Daphnia magna H(+)-transporting two-sector ATPase (APZ42_029275)

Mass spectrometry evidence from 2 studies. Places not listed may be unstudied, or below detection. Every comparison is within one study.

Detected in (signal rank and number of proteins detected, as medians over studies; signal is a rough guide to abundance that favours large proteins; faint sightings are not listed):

* gut	rank 95 of 5000 (1 study)
* whole organism	rank 67 of 2300 (1 study)
* whole body	rank 230 of 4400 (1 study)